**Gprasp1 (G-protein coupled receptor-associated sorting protein 1) in Mus musculus**

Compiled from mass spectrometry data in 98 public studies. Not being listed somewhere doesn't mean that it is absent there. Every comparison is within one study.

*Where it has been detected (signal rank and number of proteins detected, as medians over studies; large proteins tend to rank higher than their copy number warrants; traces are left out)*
- embryo head | #650 of 7400 (1 study)
- NSC-34 cells | #1600 of 6300 (1 study)
- stomach | #2200 of 7700 (1 study)
- forebrain excitatory neurons | #1900 of 4700 (1 study)
- cortical neurons (Mus musculus with West Nile virus) | #2100 of 4800 (1 study)
- thalamus | #3100 of 8800 (1 study)
- primary neurons | #3100 of 9200 (1 study)
- neocortex | #2400 of 5100 (1 study)
- Neuro-2a cells | #2900 of 6900 (3 studies, 2200 to 3900)
- cortical neurons | #2600 of 5500 (4 studies, 670 to 4100)
- ovary | #3300 of 7900 (1 study)
- pancreatic islets | #3100 of 7200 (4 studies, 2100 to 4700)
- brain | #3100 of 6800 (14 studies, middle half 2600 to 4300)
- hippocampus | #3200 of 7000 (6 studies, 1100 to 4500)
- hypothalamus | #3100 of 6300 (5 studies, 2600 to 4000)
- brain endothelial cells | #3400 of 7200 (1 study)
- retina | #3200 of 5900 (4 studies, 2000 to 3600)
- cortical astrocytes | #3400 of 6500 (1 study)
- CGR8 cells | #3300 of 6000 (1 study)
- head | #3300 of 5800 (1 study)
- forebrain | #3800 of 7600 (1 study)
- frontal cortex | #2800 of 4200 (1 study)
- prefrontal cortex | #3400 of 6300 (2 studies, 3400 to 3500)
- cortico-hippocampal neurons | #2700 of 4000 (1 study)
- embryonic stem cells | #3200 of 5300 (12 studies, middle half 2900 to 3600)
- gastruloids | #3100 of 5000 (1 study)
- cerebral cortex | #3800 of 6900 (4 studies, 3000 to 4300)
- cultured hippocampal neurons | #3100 of 4400 (1 study)
- anterior presomitic mesoderm | #4100 of 7500 (1 study)
- somites | #4100 of 7500 (1 study)
- kidney | #4100 of 6800 (3 studies, 1200 to 7000)
- testis | #5000 of 9600 (2 studies, 4200 to 5900)
- pluripotent stem cells | #4300 of 7000 (1 study)
- posterior presomitic mesoderm | #4500 of 7400 (1 study)
- cerebellum | #4100 of 6000 (1 study)
- hippocampal neurons | #5400 of 8000 (1 study)
- glomeruli | #6800 of 9700 (1 study)
- liver | #7100 of 11000 (1 study)

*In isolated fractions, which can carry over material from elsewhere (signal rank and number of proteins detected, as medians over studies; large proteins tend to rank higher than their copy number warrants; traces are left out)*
- embryonic stem cells, mitotic chromosomes | #830 of 3100 (1 study)
- cerebral cortex, cytosol | #2100 of 8200 (1 study)
- striatum, synaptosomes | #2100 of 7800 (1 study)
- hippocampus, cytosol | #2300 of 7800 (1 study)

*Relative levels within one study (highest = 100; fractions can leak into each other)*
- brain 100, kidney 21, liver 20

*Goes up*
- Myc knockout vs control [splenic follicular B cells from mice, sorted and activated in culture with anti-IgM and IL-4 for 24 h]: 1.7x (n=3)
- TLR9 ligand added vs none, in wild-type B cells stimulated with anti-IgM and anti-CD40 [splenic CD23+ B cells from mice, purified and stimulated in vitro]: 1.3x (n=4)
- 24 h of epiblast-like cell induction vs untreated [mouse embryonic stem cells (E14TG2a) differentiated towards epiblast-like cells]: 7.2x (n=4)
- mTOR inhibitor (48 h) vs untreated [mouse E14 embryonic stem cells]: 2x (n=3)
- Lsd1 knockout vs wild type [mouse CCE embryonic stem cells]: 1.4x (n=4)
- CAG-TFAM overexpression vs control [skeletal muscle of C57BL/6N mice]: 3.3x (n=4)
- HDAC1 knockout vs wild type, under classical Th2 polarisation [in vitro polarised CD4+ T cells from spleen and lymph nodes of mice]: 2.2x (n=4)

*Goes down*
- 4 weeks vs 1 week of age [brain of C57BL/6J mice]: 2.2x (n=9)
- NMDA-induced chemical LTD vs untreated [primary cortical neurons cultured from E16.5 C57BL/6 mouse embryos]: 1.4x (n=4)
- 2iL to serum/LIF for 1 day vs 2iL [mouse E14Tg2a embryonic stem cells]: quantified only in 2iL ground state (n=3)
- 2iL to serum/LIF for 3 days vs 2iL [mouse E14Tg2a embryonic stem cells]: quantified only in 2iL ground state (n=3)
- XO vs XX wild type [female 1.8 XX mouse embryonic stem cells]: 1.9x (n=6)

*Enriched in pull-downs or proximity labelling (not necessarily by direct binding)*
- anti-MYT1L pull-down vs IgG control, in wild-type mice [immunoprecipitates from brain hemispheres of newborn (P0) mice]: 2.9x (n=3)
- GFP-Eps8 pull-down vs GFP alone, both untreated [anti-GFP pull-downs from mouse CAD cells]: quantified only in Eps8 untreated (n=5)
- GFP-Eps8 pull-down vs GFP alone, both treated with 50 µM CK-666 for 1 h [anti-GFP pull-downs from mouse CAD cells]: quantified only in Eps8 CK-666 (n=5)
- wild-type bait pull-down vs control pull-down [affinity pull-downs from cultured mouse cells]: 91x (n=3)
- FLAG-Eif4a2 PTC pull-down vs empty FLAG vector [anti-FLAG pull-downs from Eif4a2-knockout mouse embryonic stem cells]: quantified only in Eif4a2 PTC (n=3)

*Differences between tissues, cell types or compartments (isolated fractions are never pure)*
- kidney vs brain [Mus musculus]: 4.8x lower (n=2)
- liver vs brain [Mus musculus]: 5.1x lower (n=2)
- nucleus vs cytosol [mouse neural stem cells]: 1.7x lower (n=4)

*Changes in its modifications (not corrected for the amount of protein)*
- S295 phosphorylation (Q5U4C1): high KCl (56 mM, 5 min) vs low KCl (5.6 mM, 5 min) [cultured hippocampal neurons from mouse embryos (DIV21)]: 2.6x higher (n=4)
- S626 phosphorylation (Q5U4C1): 5 min of epiblast-like cell induction vs untreated [mouse embryonic stem cells (E14TG2a) differentiated towards epiblast-like cells]: 7.9x lower (n=4)
- S626 phosphorylation (Q5U4C1): 30 min of epiblast-like cell induction vs untreated [mouse embryonic stem cells (E14TG2a) differentiated towards epiblast-like cells]: 4.3x lower (n=4)
- S626 and/or S629 phosphorylation (Q5U4C1): 450 mOsm/l medium vs 350 mOsm/l control, both at 37 °C [quiescent primary lung fibroblasts from mice, grown to confluence in culture]: 1.3x higher (n=2)
- S629 phosphorylation (Q5U4C1): 5 min of epiblast-like cell induction vs untreated [mouse embryonic stem cells (E14TG2a) differentiated towards epiblast-like cells]: 6.6x lower (n=4)
- S629 phosphorylation (Q5U4C1): 30 min of epiblast-like cell induction vs untreated [mouse embryonic stem cells (E14TG2a) differentiated towards epiblast-like cells]: 3.5x lower (n=4)
- S629 phosphorylation (Q5U4C1): high KCl (56 mM, 5 min) vs low KCl (5.6 mM, 5 min) [cultured hippocampal neurons from mouse embryos (DIV21)]: 2.1x higher (n=4)
- S756 phosphorylation (Q5U4C1): high KCl (56 mM, 5 min) vs low KCl (5.6 mM, 5 min) [cultured hippocampal neurons from mouse embryos (DIV21)]: 2.1x higher (n=4)
- S756 phosphorylation (Q5U4C1): pilocarpine-induced status epilepticus vs mock treatment, both 4 h after, diazepam given to both [hippocampus of adult male C57BL/6N mice]: 1.3x lower (n=4)
- S862 and/or T864 phosphorylation (Q5U4C1): 24 h of epiblast-like cell induction vs untreated [mouse embryonic stem cells (E14TG2a) differentiated towards epiblast-like cells]: 4.5x higher (n=4)
- S881 phosphorylation (Q5U4C1): TrkC D240A;D242A knock-in vs wild type [cortex of 4-6 week-old mice]: 1.4x higher (n=4)
- S881 phosphorylation (Q5U4C1): norepinephrine (30 min) vs untreated [isolated pancreatic islets of mice]: 1.4x lower (n=3)
- S923 phosphorylation (Q5U4C1): etoposide (0.5 µM, 4 h) vs untreated [mouse embryonic stem cells grown in SILAC medium]: 1.8x lower (n=2)
- S923 phosphorylation (Q5U4C1): pilocarpine-induced status epilepticus vs mock treatment, both 24 h after, diazepam given to both [hippocampus of adult male C57BL/6N mice]: 1.4x higher (n=4)
- T827 phosphorylation (Q5U4C1): norepinephrine (30 min) vs untreated [isolated pancreatic islets of mice]: 1.8x lower (n=3)